Homo sapiens RNF25, E3 ubiquitin-protein ligase RNF25 (entries 1 to 152 of 304)

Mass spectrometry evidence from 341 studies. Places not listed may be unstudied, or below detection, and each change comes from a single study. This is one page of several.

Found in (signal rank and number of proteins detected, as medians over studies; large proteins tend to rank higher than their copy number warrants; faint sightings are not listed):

- EBC-1 cells — #1600 of 7100 (1 study)
- IMR-90 cells — #1700 of 7500 (1 study)
- SeAx cells — #1300 of 3500 (1 study)
- 1321N1 cells — #2400 of 11000 (1 study)
- K029A cells — #1900 of 6600 (1 study)
- LX-2 cells — #2200 of 7300 (2 studies, 1600 to 2700)
- iPSC-derived neuronal cells — #2400 of 7600 (1 study)
- cholangiocytes — #2600 of 7500 (1 study)
- hTERT RPE-1 cells — #2700 of 7800 (2 studies, 2500 to 2900)
- SaOS-2 cells — #2200 of 5400 (2 studies, 1600 to 2900)
- urothelial cells (Homo sapiens with BK polyomavirus) — #2700 of 7500 (1 study)
- urothelial cells — #2700 of 7500 (1 study)
- umbilical vein endothelial cells — #2500 of 6200 (2 studies, 2300 to 2700)
- NCI-H23 cells — #2400 of 5400 (2 studies, 1400 to 3300)
- SK-MEL-28 cells — #3400 of 11000 (1 study)
- mammary epithelial and breast cancer cell lines — #2200 of 4300 (1 study)
- MRC-5 cells (Homo sapiens with Simian adenovirus Y25 with Severe acute respiratory syndrome coronavirus 2) — #2600 of 5900 (1 study)
- renal proximal tubular epithelial cells (Homo sapiens with BK polyomavirus) — #2900 of 7500 (1 study)
- 1BR3-hTERT cells — #2900 of 7400 (1 study)
- SK-MEL-147 cells — #3000 of 8000 (1 study)
- NCI-H929 cells — #3200 of 8500 (1 study)
- renal proximal tubular epithelial cells — #3000 of 7500 (1 study)
- colorectal cancer organoids — #2800 of 6400 (1 study)
- AMO-1 cells — #2500 of 5300 (1 study)
- fibroblasts (Homo sapiens with Murine respirovirus) — #3000 of 7300 (1 study)
- DLD-1 cells — #3400 of 8900 (3 studies, 3200 to 5300)
- MRC-5 cells — #2800 of 5900 (1 study)
- OVCAR-8 cells — #2900 of 6300 (2 studies, 2400 to 3400)
- cortical organoids — #2800 of 6100 (1 study)
- AML cells — #3000 of 6600 (1 study)
- HCT-15 cells — #2900 of 5900 (2 studies, 2200 to 3600)
- HEK293T cells — #3200 of 7000 (20 studies, middle half 2600 to 3800)
- SK-MEL-2 cells — #3100 of 6600 (1 study)
- cerebral organoids — #3200 of 6900 (2 studies, 1600 to 4800)
- HFFF-TERT fibroblasts (Homo sapiens with human cytomegalovirus) — #3300 of 7300 (1 study)
- BLM cells — #3400 of 7700 (1 study)
- OV81.2 cells — #3300 of 7200 (1 study)
- TIG-3 cells — #3200 of 6700 (1 study)
- RKO cells — #3300 of 7000 (5 studies, 2700 to 3600)
- HaCaT cells (Homo sapiens with Human alphaherpesvirus 1) — #3200 of 6600 (1 study)
- cancer cell lines — #3300 of 6900 (2 studies, 2900 to 3700)
- A375 cells — #3300 of 6800 (7 studies, 860 to 4200)
- QH cells — #2400 of 3500 (1 study)
- HEK293T cells (Homo sapiens with Severe acute respiratory syndrome coronavirus 2) — #2900 of 5200 (1 study)
- skin fibroblasts — #3500 of 7300 (2 studies, 3200 to 3800)
- SK-N-SH cells (Homo sapiens with Severe acute respiratory syndrome coronavirus 2) — #2800 of 4600 (1 study)
- AC16 cells (Homo sapiens with Severe acute respiratory syndrome coronavirus 2) — #2700 of 4400 (1 study)
- iPSC-derived astrocytes — #3400 of 6900 (2 studies, 2200 to 4600)
- mesenchymal stem cells — #3400 of 6900 (2 studies, 3000 to 3800)
- GSC456 glioblastoma stem cells — #3400 of 7000 (1 study)
- T24 cells — #3600 of 7700 (2 studies, 2500 to 4700)
- SNU-C5 cells — #3700 of 8000 (1 study)
- trophectoderm-like cells — #3800 of 8600 (1 study)
- SNU-C5 cells (Homo sapiens with Escherichia coli) — #4000 of 9100 (1 study)
- H1299 cells — #3600 of 7500 (2 studies, 2500 to 4700)
- lentoid bodies — #3900 of 8700 (1 study)
- HEK293 cells — #3500 of 7200 (22 studies, middle half 2800 to 4300)
- fibroblasts — #3600 of 7500 (2 studies, 2800 to 4400)
- HEK293 Flp-In cells — #3800 of 8400 (1 study)
- JJN-3 cells — #3800 of 8400 (1 study)
- 293T cells — #3700 of 7600 (1 study)
- 293T cells (Homo sapiens with Severe acute respiratory syndrome coronavirus 2) — #3700 of 7600 (1 study)
- aortic smooth muscle cells — #3100 of 5300 (1 study)
- AC16 cells — #3500 of 6500 (2 studies, 3400 to 3500)
- T47D cells — #3000 of 4800 (1 study)
- stem cell-derived islets — #3000 of 4700 (1 study)
- SUM159PT cells — #3600 of 6800 (2 studies, 3200 to 4000)
- A2780 cells — #3800 of 7600 (2 studies, 3000 to 4500)
- Ewing sarcoma xenograft tumors (Homo sapiens with Mus musculus) — #3300 of 5600 (1 study)
- K562 cells — #3700 of 7400 (10 studies, middle half 3500 to 4800)
- iPSC-derived microglia — #3500 of 6500 (1 study)
- cultured breast cell line — #3700 of 6900 (1 study)
- MIA PaCa-2 cells — #3700 of 6800 (5 studies, 3100 to 4700)
- induced pluripotent stem cells — #4000 of 7900 (8 studies, middle half 3600 to 5000)
- induced neurons — #3900 of 7600 (3 studies, 3200 to 4000)
- LPS141 cells — #4000 of 8200 (1 study)
- U2OS cells — #3800 of 7400 (9 studies, middle half 3300 to 4400)
- SW480 cells — #4000 of 7900 (5 studies, 1700 to 6100)
- embryoid bodies — #3800 of 7200 (1 study)
- RC-K8 cells — #4000 of 7800 (1 study)
- U-87 MG cells — #4000 of 7900 (2 studies, 3600 to 4400)
- HAP1 cells — #3800 of 7100 (7 studies, 3000 to 5100)
- HFFF2 cells (Homo sapiens with Human betaherpesvirus 5) — #3700 of 6800 (1 study)
- ovarian clear cell carcinoma cells — #3500 of 6100 (1 study)
- A549 cells (Homo sapiens with Simian adenovirus Y25 with Severe acute respiratory syndrome coronavirus 2) — #3600 of 6400 (1 study)
- foreskin fibroblasts — #3900 of 7200 (1 study)
- cancer-associated fibroblasts — #3600 of 6400 (1 study)
- iPSC-derived neurons — #3800 of 6900 (3 studies, 3600 to 4000)
- NCI-H1568 cells — #3900 of 7200 (1 study)
- HepG2 cells — #4100 of 8200 (5 studies, 3600 to 5500)
- NCI-H2030 cells — #3700 of 6500 (2 studies, 3400 to 3900)
- SH-SY5Y cells — #4100 of 8000 (8 studies, middle half 3800 to 4300)
- SW620 cells — #3800 of 6800 (3 studies, 2700 to 4000)
- MDA-MB-468 cells — #4300 of 8800 (2 studies, 4200 to 4400)
- HT-1080 cells — #4200 of 8200 (3 studies, 2200 to 5300)
- MD55A3 cells — #4100 of 7700 (1 study)
- HMC3 cells — #4200 of 8100 (2 studies, 3000 to 5400)
- dermal fibroblasts — #3700 of 6300 (2 studies, 2200 to 5100)
- melanoma cells — #4000 of 7400 (1 study)
- LS180 cells — #4900 of 11000 (1 study)
- A549 cells — #4200 of 8000 (10 studies, middle half 3700 to 4400)
- synovial fibroblasts — #3600 of 6000 (1 study)
- kidney tubular epithelial cells — #4500 of 9200 (1 study)
- bone marrow mesenchymal stromal cells — #3600 of 5800 (1 study)
- tumor pericytes — #3500 of 5600 (1 study)
- KMS-34 cells — #3200 of 4700 (1 study)
- MFM223 and MDA-MB-231 cells — #3900 of 6900 (1 study)
- pluripotent stem cells — #3600 of 5600 (1 study)
- dermal microvascular endothelial cells — #3900 of 6700 (2 studies, 3500 to 4200)
- Caco-2 cells (Homo sapiens with Severe acute respiratory syndrome coronavirus 2) — #3700 of 6100 (2 studies, 2800 to 4600)
- NB1 cells — #4300 of 8300 (2 studies, 3900 to 4700)
- SW1990 cells — #4000 of 7000 (1 study)
- BE(2)-C cells — #4100 of 7400 (1 study)
- Huh7 cells — #4300 of 8200 (5 studies, 4000 to 5200)
- LS1034 cells — #4300 of 7900 (1 study)
- OVCAR-3 cells — #4500 of 8700 (2 studies)
- HCT116 cells — #4100 of 7000 (10 studies, middle half 3500 to 4300)
- D283 Med cells — #4700 of 9600 (1 study)
- glioma stem cells — #4500 of 8500 (2 studies, 3900 to 5000)
- pancreatic cancer cells — #3800 of 6300 (1 study)
- MM.1S cells — #3800 of 6100 (6 studies, 2900 to 4800)
- hESC-derived organoids — #4100 of 7200 (1 study)
- KM12L4a cells — #3600 of 5600 (1 study)
- HUVEC — #4500 of 8500 (3 studies, 4400 to 5700)
- fibroblasts (Homo sapiens with human cytomegalovirus) — #4000 of 6600 (1 study)
- GP2d cells — #4000 of 6700 (1 study)
- HPAC cells — #3800 of 6100 (1 study)
- Huh7 cells (Homo sapiens with Severe acute respiratory syndrome coronavirus 2) — #4300 of 7600 (1 study)
- Ishikawa cells — #4100 of 6800 (1 study)
- iPSC-derived midbrain progenitor cells — #4000 of 6700 (1 study)
- LNCaP AI cells — #4000 of 6700 (1 study)
- skin organoid epidermis — #4100 of 7100 (1 study)
- BJ-5ta cells — #4000 of 6400 (1 study)
- BT-549 cells — #3900 of 6100 (2 studies, 2800 to 4900)
- HFFF-TERT fibroblasts (Homo sapiens with Human betaherpesvirus 5) — #4100 of 7000 (2 studies, 3800 to 4500)
- BT-20 cells — #4500 of 8100 (1 study)
- Panc-1 cells — #4000 of 6600 (5 studies, 2900 to 4900)
- MDA-MB-231 cells — #4200 of 7100 (8 studies, middle half 3300 to 4800)
- Flp-In 293 cells — #4400 of 7700 (1 study)
- lymphoma cell lines — #4800 of 9100 (1 study)
- MEL202 R625G-DEG cells — #4500 of 7900 (1 study)
- PC-3 cells — #4200 of 6900 (5 studies, 2400 to 4500)
- WM239A cells — #4300 of 7200 (1 study)
- glioblastoma cells — #4800 of 8700 (2 studies, 3900 to 5600)
- KM12SM cells — #4200 of 6700 (1 study)
- HUVEC-CS cells — #4000 of 5900 (1 study)
- SNU-423 cells — #4200 of 6600 (1 study)
- DAOY cells — #4300 of 7000 (1 study)
- patient-derived tumoroids — #4200 of 6600 (1 study)
- MCF-7 cells — #4500 of 7600 (12 studies, middle half 3600 to 4900)
- neural stem cells — #4800 of 8400 (2 studies, 3700 to 5800)
- NCI-H1975 cells — #4600 of 7900 (1 study)